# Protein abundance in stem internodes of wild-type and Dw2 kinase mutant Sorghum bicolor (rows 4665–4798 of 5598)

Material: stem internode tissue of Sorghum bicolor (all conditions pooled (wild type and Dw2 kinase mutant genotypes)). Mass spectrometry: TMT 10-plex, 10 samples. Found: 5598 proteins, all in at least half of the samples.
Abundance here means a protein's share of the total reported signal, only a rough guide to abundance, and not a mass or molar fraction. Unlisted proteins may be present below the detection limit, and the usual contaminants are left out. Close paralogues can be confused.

Sobic.009G209900.1 (Arabidopsis Mitochondrial ATP synthase subunit G protein Rice mitochondrial ATP synthase g subunit family protein, putative, expressed): 15 ppm; Sobic.004G203800.1 (Arabidopsis Rice steroid nuclear receptor, ligand-binding, putative, expressed): 15 ppm; Sobic.001G049600.1 (Arabidopsis squalene synthase 1 Rice squalene synthetase, putative, expressed): 15 ppm; Sobic.001G253700.1 (Arabidopsis protein kinase 2B Rice protein kinase domain containing protein, expressed): 15 ppm; Sobic.002G430300.1 (Arabidopsis HEAT repeat-containing protein Rice HEAT repeat family protein, putative, expressed): 15 ppm; Sobic.001G100000.2 (Arabidopsis ADP glucose pyrophosphorylase large subunit 1 Rice glucose-1-phosphate adenylyltransferase large subunit, putative, expressed): 15 ppm; Sobic.002G333100.1 (Arabidopsis Protein of unknown function DUF92, transmembrane Rice transmembrane protein, putative, expressed): 15 ppm; Sobic.004G246700.1 (Arabidopsis Zinc finger, C3HC4 type (RING finger) family protein Rice zinc finger family protein, putative, expressed): 15 ppm; Sobic.006G173600.2 (Arabidopsis serine racemase Rice serine racemase, putative, expressed): 15 ppm; Sobic.010G261300.2 (Arabidopsis KRR1 family protein Rice protein kri1, putative, expressed): 15 ppm; Sobic.001G136900.1 (Arabidopsis ubiquitin-conjugating enzyme 18 Rice ubiquitin-conjugating enzyme E2 W, putative, expressed): 15 ppm; Sobic.003G202600.1 (Arabidopsis telomere repeat binding factor 1 Rice single myb histone, putative, expressed): 15 ppm; Sobic.003G365100.1 (Arabidopsis alpha/beta-Hydrolases superfamily protein Rice hydrolase, alpha/beta fold family, putative, expressed): 15 ppm; Sobic.003G055500.1 (Arabidopsis nodulin MtN21 /EamA-like transporter family protein Rice transporter-related, putative, expressed): 15 ppm; Sobic.007G217100.3 (Arabidopsis Sas10/U3 ribonucleoprotein (Utp) family protein Rice sas10/Utp3 family protein, expressed): 15 ppm; Sobic.007G077532.1 (Arabidopsis Cysteine proteinases superfamily protein Rice WRKY57, expressed): 15 ppm; Sobic.001G448800.1 (Arabidopsis alpha/beta-Hydrolases superfamily protein Rice lecithin cholesterol acyltransferase, putative, expressed): 15 ppm; Sobic.002G073900.1 (Arabidopsis Late embryogenesis abundant (LEA) hydroxyproline-rich glycoprotein family Rice expressed protein): 15 ppm; Sobic.001G021500.1 (Arabidopsis cellulose synthase 6 Rice CESA3 - cellulose synthase, expressed): 15 ppm; Sobic.001G107900.1 (Arabidopsis homolog of yeast FIP1): 15 ppm; Sobic.003G239700.2 (Arabidopsis TRICHOME BIREFRINGENCE-LIKE 38 Rice proteins of unknown function domain containing protein, expressed): 15 ppm.
Sobic.004G269000.2 (Arabidopsis Syntaxin/t-SNARE family protein Rice syntaxin, putative, expressed): 15 ppm; Sobic.003G303000.1 (Arabidopsis Xanthine/uracil permease family protein Rice nucleobase-ascorbate transporter, putative, expressed): 15 ppm; Sobic.003G140000.1 (Arabidopsis S-adenosylmethionine synthetase 1 Rice S-adenosylmethionine synthetase, putative, expressed): 15 ppm; Sobic.004G020300.1 (Arabidopsis Rice expressed protein): 15 ppm; Sobic.001G358600.3 (Arabidopsis Rice LTV1, putative, expressed): 15 ppm; Sobic.001G501400.1 (Arabidopsis transducin family protein / WD-40 repeat family protein Rice WD domain, G-beta repeat domain containing protein, expressed): 15 ppm; Sobic.001G379500.1 (Arabidopsis Plant protein of unknown function (DUF827) Rice expressed protein): 15 ppm; Sobic.004G096400.2 (Arabidopsis Protein phosphatase 2A, regulatory subunit PR55 Rice serine/threonine protein phosphatase 2A 55 kDa regulatory subunit B, putative, expressed): 15 ppm; Sobic.007G130300.3 (Arabidopsis PHD finger family protein / bromo-adjacent homology (BAH) domain-containing protein Rice ES43 protein, putative, expressed): 15 ppm; Sobic.001G239500.2 (Arabidopsis starch synthase 2 Rice starch synthase, putative, expressed): 15 ppm; Sobic.004G036900.2 (Arabidopsis squamosa promoter binding protein-like 2 Rice OsSPL3 - SBP-box gene family member, expressed): 15 ppm; Sobic.001G346200.1 (Arabidopsis O-Glycosyl hydrolases family 17 protein Rice glucan endo-1,3-beta-glucosidase precursor, putative, expressed): 15 ppm; Sobic.009G201800.1 (Arabidopsis mitotic phosphoprotein N\ end (MPPN) family protein Rice MPPN domain containing protein, expressed): 15 ppm; Sobic.003G213900.1 (Arabidopsis NHL domain-containing protein Rice expressed protein): 15 ppm; Sobic.007G057000.1 (Arabidopsis Rice expressed protein): 15 ppm; Sobic.002G317800.1 (Arabidopsis BNR/Asp-box repeat family protein Rice BNR/Asp-box repeat family protein, putative, expressed): 15 ppm; Sobic.006G183800.1 (Arabidopsis splicing factor-related Rice retrotransposon protein, putative, unclassified, expressed): 15 ppm; Sobic.003G182300.1 (Arabidopsis SUGAR-INSENSITIVE 3 Rice zinc finger family protein, putative, expressed): 15 ppm; Sobic.001G217600.3 (Arabidopsis Protein Transporter, Pam16 Rice mitochondrial import inner membrane translocase subunit Tim16, putative, expressed): 15 ppm; Sobic.003G348800.1 (Arabidopsis UDP-glucuronic acid decarboxylase 1 Rice NAD dependent epimerase/dehydratase family domain containing protein, expressed): 15 ppm; Sobic.010G187900.8 (Arabidopsis Rice expressed protein): 15 ppm.
Sobic.009G153700.1 (Arabidopsis histone deacetylase 8 Rice histone deacetylase, putative, expressed): 15 ppm; Sobic.009G134300.6: 15 ppm; Sobic.002G193400.1 (Arabidopsis alpha/beta-Hydrolases superfamily protein Rice lipase, putative, expressed): 15 ppm; Sobic.007G049900.4 (Arabidopsis Duplicated homeodomain-like superfamily protein Rice MYB family transcription factor, putative, expressed): 15 ppm; Sobic.001G025500.3 (Arabidopsis calreticulin 1a Rice calreticulin precursor, putative, expressed): 15 ppm; Sobic.002G405100.2 (Arabidopsis elongation factor Ts family protein Rice elongation factor TS family protein, expressed): 15 ppm; Sobic.003G256100.2 (Arabidopsis two-pore channel 1 Rice two pore calcium channel protein 1, putative, expressed): 15 ppm; Sobic.008G147200.1 (Arabidopsis Rice tubulin, putative, expressed): 15 ppm; Sobic.003G296900.1 (Arabidopsis Rice expressed protein): 15 ppm; Sobic.002G200900.2 (Arabidopsis alpha/beta-Hydrolases superfamily protein Rice alpha/beta hydrolase fold, putative, expressed): 15 ppm; Sobic.002G029300.1 (Arabidopsis Pleckstrin homology (PH) domain-containing protein Rice pleckstrin homology domain-containing protein, putative, expressed): 15 ppm; Sobic.005G216800.1 (Arabidopsis U2 snRNP auxilliary factor, large subunit, splicing factor Rice RNA recognition motif containing protein, expressed): 15 ppm; Sobic.007G189100.1 (Arabidopsis ARF GTPase-activating protein Rice SFC, putative, expressed): 15 ppm; Sobic.003G074400.1 (Arabidopsis Rice expressed protein): 15 ppm; Sobic.007G194100.1 (Arabidopsis purple acid phosphatase 27 Rice nucleotide pyrophosphatase/phosphodiesterase, putative, expressed): 15 ppm; Sobic.004G326900.4 (Arabidopsis UDP-D-glucuronate 4-epimerase 1 Rice UDP-glucuronate 4-epimerase, putative, expressed): 15 ppm; Sobic.010G014100.1 (Arabidopsis gametophytic factor 2 Rice chaperone protein dnaJ, putative, expressed): 15 ppm; Sobic.009G224000.1 (Arabidopsis quiescin-sulfhydryl oxidase 1 Rice OsQSOXL1 quiescin-sulfhydryl oxidase-like OsQSOXL1, expressed): 15 ppm; Sobic.006G082000.1 (Arabidopsis Subtilase family protein Rice OsSub41 - Putative Subtilisin homologue, expressed): 15 ppm; Sobic.006G169800.1 (Arabidopsis DNAJ homologue 2 Rice chaperone protein dnaJ, putative, expressed): 14 ppm; Sobic.002G266300.1 (Arabidopsis inositol 1,3,4-trisphosphate 5/6-kinase 4 Rice Inositol 1, 3, 4-trisphosphate 5/6-kinase, putative, expressed): 14 ppm.
Sobic.006G106000.3 (Arabidopsis Mog1/PsbP/DUF1795-like photosystem II reaction center PsbP family protein Rice RAN guanine nucleotide release factor, putative, expressed): 14 ppm; Sobic.007G212300.2 (Arabidopsis RNA binding (RRM/RBD/RNP motifs) family protein Rice RNA recognition motif containing protein, putative, expressed): 14 ppm; Sobic.002G092300.1 (Arabidopsis Transducin/WD40 repeat-like superfamily protein Rice WD domain, G-beta repeat domain containing protein, expressed): 14 ppm; Sobic.007G073900.1 (Arabidopsis ASH1-related protein 2 Rice histone-lysine N-methyltransferase ASHR2, putative, expressed): 14 ppm; Sobic.004G321800.2 (Arabidopsis lysine-ketoglutarate reductase/saccharopine dehydrogenase bifunctional enzyme Rice saccharopine dehydrogenase, putative, expressed): 14 ppm; Sobic.005G020700.1 (Arabidopsis MATE efflux family protein Rice MATE efflux family protein, putative, expressed): 14 ppm; Sobic.005G167800.1 (Arabidopsis Rice expressed protein): 14 ppm; Sobic.008G103800.1 (Arabidopsis Rice expressed protein): 14 ppm; Sobic.006G231500.1 (Arabidopsis Acyl-CoA N-acyltransferases (NAT) superfamily protein Rice acetyltransferase, GNAT family, putative, expressed): 14 ppm; Sobic.002G067800.2 (Arabidopsis proline-rich family protein Rice retrotransposon protein, putative, unclassified, expressed): 14 ppm; Sobic.004G173100.3 (Arabidopsis 3\-5\-exoribonuclease family protein Rice exosome complex exonuclease, putative, expressed): 14 ppm; Sobic.007G019300.1 (Arabidopsis protein affected trafficking 2 Rice adaptin, putative, expressed): 14 ppm; Sobic.007G056500.1 (Arabidopsis cullin 3 Rice cullin, putative, expressed): 14 ppm; Sobic.006G260500.1 (Arabidopsis Rice expressed protein): 14 ppm; Sobic.003G136400.1 (Arabidopsis rotamase CYP 4 Rice peptidyl-prolyl cis-trans isomerase, putative, expressed): 14 ppm; Sobic.001G222000.1 (Arabidopsis Transducin/WD40 repeat-like superfamily protein Rice WD domain, G-beta repeat domain containing protein, expressed): 14 ppm; Sobic.003G440700.1 (Arabidopsis Leucine-rich repeat (LRR) family protein Rice leucine rich repeat domain containing protein, putative, expressed): 14 ppm; Sobic.002G087900.2 (Arabidopsis phosphoprotein phosphatase inhibitors Rice protein phosphatase inhibitor 2 containing protein, expressed): 14 ppm; Sobic.008G144900.2 (Arabidopsis hypothetical protein 1 Rice DUF221 domain containing protein, expressed): 14 ppm; Sobic.003G344900.1 (Arabidopsis SELT-like protein precursor Rice selT-like protein precursor, putative, expressed): 14 ppm; Sobic.001G503900.1 (Arabidopsis Methyltransferase MT-A70 family protein Rice MT-A70 domain containing protein, expressed): 14 ppm.
Sobic.002G340700.1 (Arabidopsis secretory carrier 3 Rice secretory carrier-associated membrane protein, putative, expressed): 14 ppm; Sobic.002G047400.1 (Arabidopsis protein containing PDZ domain, a K-box domain, and a TPR region Rice SHOOT1 protein, putative, expressed): 14 ppm; Sobic.008G026700.2 (Arabidopsis Protein of unknown function (DUF1191) Rice expressed protein): 14 ppm; Sobic.002G141700.1 (Arabidopsis UNC-50 family protein Rice unc-50, putative, expressed): 14 ppm; Sobic.006G188800.1 (Arabidopsis BTB/POZ domain-containing protein Rice H-BTB3 - Bric-a-Brac, Tramtrack, Broad Complex BTB domain with H family conserved sequence, expressed): 14 ppm; Sobic.003G247000.1 (Arabidopsis Glycosyl hydrolase superfamily protein Rice OsMan01 - Endo-Beta-Mannanase, expressed): 14 ppm; Sobic.001G012400.1 (Arabidopsis UDP-glucosyl transferase 85A3 Rice cytokinin-O-glucosyltransferase 2, putative, expressed): 14 ppm; Sobic.009G033900.3 (Arabidopsis Rice snurportin-1, putative, expressed): 14 ppm; Sobic.008G139600.1 (Arabidopsis Concanavalin A-like lectin protein kinase family protein Rice lectin-like receptor kinase, putative, expressed): 14 ppm; Sobic.004G113400.1 (Arabidopsis cyclic nucleotide gated channel 1 Rice cyclic nucleotide-gated ion channel 1, putative, expressed): 14 ppm; Sobic.001G162800.1 (Arabidopsis translocase of the outer mitochondrial membrane 6 Rice expressed protein): 14 ppm; Sobic.001G453400.2 (Arabidopsis CCAAT-binding factor Rice CCAAT/enhancer-binding protein, putative, expressed): 14 ppm; Sobic.001G408800.1 (Arabidopsis alpha/beta-Hydrolases superfamily protein Rice hydrolase, alpha/beta fold family protein, putative, expressed): 14 ppm; Sobic.009G183500.1 (Arabidopsis Rice expressed protein): 14 ppm; Sobic.003G174700.1 (Arabidopsis Leucine-rich repeat protein kinase family protein Rice expressed protein): 14 ppm; Sobic.002G154400.1 (Arabidopsis P-loop containing nucleoside triphosphate hydrolases superfamily protein Rice MIM, putative, expressed): 14 ppm; Sobic.001G457800.1 (Arabidopsis U5 small nuclear ribonucleoprotein helicase Rice U5 small nuclear ribonucleoprotein 200 kDa helicase, putative, expressed): 14 ppm; Sobic.003G006400.1 (Arabidopsis tRNAse Z4 Rice metallo-beta-lactamase family protein, putative, expressed): 14 ppm; Sobic.004G255800.2 (Arabidopsis D6 protein kinase like 2 Rice AGC_PVPK_like_kin82y.7 - ACG kinases include homologs to PKA, PKG and PKC, expressed): 14 ppm; Sobic.009G192000.1 (Arabidopsis Transcription initiation factor IIF, beta subunit Rice transcription initiation factor IIF beta subunit, putative, expressed): 14 ppm; Sobic.001G297500.1 (Arabidopsis myb-like transcription factor family protein Rice MYB family transcription factor, putative, expressed): 14 ppm.
Sobic.009G160200.3 (Arabidopsis prenylated RAB acceptor 1.A2 Rice prenylated rab acceptor, putative, expressed): 14 ppm; Sobic.002G167500.1 (Arabidopsis Rice expressed protein): 14 ppm; Sobic.002G415000.2 (Arabidopsis Pollen Ole e 1 allergen and extensin family protein Rice POEI49 - Pollen Ole e I allergen and extensin family protein precursor, expressed): 14 ppm; Sobic.010G094900.1 (Arabidopsis Protein kinase superfamily protein Rice protein kinase, putative, expressed): 14 ppm; Sobic.007G178600.1 (Arabidopsis Ribosomal protein S19e family protein Rice 40S ribosomal protein S19, putative, expressed): 14 ppm; Sobic.010G035400.1 (Arabidopsis Domain of unknown function (DUF1995) Rice expressed protein): 14 ppm; Sobic.002G119700.1 (Arabidopsis Ankyrin repeat family protein Rice ankyrin repeat domain containing protein, expressed): 14 ppm; Sobic.001G438800.1 (Arabidopsis armadillo repeat only 2 Rice armadillo/beta-catenin repeat family protein, putative, expressed): 14 ppm; Sobic.003G283500.1 (Arabidopsis HVA22-like protein F Rice HVA22, putative, expressed): 14 ppm; Sobic.007G209000.1 (Arabidopsis Rice expressed protein): 14 ppm; Sobic.001G078800.1 (Arabidopsis Protein kinase superfamily protein Rice CAMK_CAMK_like.22 - CAMK includes calcium/calmodulin depedent protein kinases, expressed): 14 ppm; Sobic.006G216200.1 (Arabidopsis Rice expressed protein): 14 ppm; Sobic.002G396200.1 (Arabidopsis peptide deformylase 1A Rice peptide deformylase, putative, expressed): 14 ppm; Sobic.009G192100.1 (Arabidopsis Protein of unknown function (DUF567) Rice DUF567 domain containing protein, putative, expressed): 14 ppm; Sobic.003G077500.1 (Arabidopsis Rice retrotransposon protein, putative, unclassified, expressed): 14 ppm; Sobic.007G039300.1 (Arabidopsis compromised recognition of TCV 1 Rice ATP-binding region, ATPase-like domain containing protein, expressed): 14 ppm; Sobic.001G216800.1 (Arabidopsis Rice expressed protein): 14 ppm; Sobic.002G182000.1 (Arabidopsis CwfJ-like family protein / zinc finger (CCCH-type) family protein Rice cwfJ-like family protein, putative, expressed): 14 ppm; Sobic.004G091200.1 (Arabidopsis histone deacetylase 1 Rice histone deacetylase 19, putative, expressed): 14 ppm; Sobic.004G259500.1 (Arabidopsis Rice expressed protein): 14 ppm; Sobic.005G047500.1 (Arabidopsis Protein of unknown function (DUF793) Rice expressed protein): 14 ppm.
Sobic.003G228000.1 (Arabidopsis cytochrome P450, family 72, subfamily A, polypeptide 15 Rice cytochrome P450 72A1, putative, expressed): 14 ppm; Sobic.002G329700.1 (Arabidopsis Ribosomal L28 family Rice ribosomal protein L28 protein, putative, expressed): 14 ppm; Sobic.010G257600.1 (Arabidopsis Rer1 family protein Rice Rer1 protein, putative, expressed): 14 ppm; Sobic.004G263300.1 (Arabidopsis Tetratricopeptide repeat (TPR)-like superfamily protein Rice PPR repeat domain containing protein, putative, expressed): 14 ppm; Sobic.004G320500.1 (Arabidopsis ARM repeat superfamily protein Rice expressed protein): 14 ppm; Sobic.010G169100.1 (Arabidopsis PYR1-like 2 Rice bet v I allergen family protein, putative, expressed): 14 ppm; Sobic.010G013300.1 (Arabidopsis Zn-dependent exopeptidases superfamily protein Rice expressed protein): 14 ppm; Sobic.007G137350.1 (Arabidopsis transducin family protein / WD-40 repeat family protein Rice WD domain, G-beta repeat domain containing protein, expressed): 14 ppm.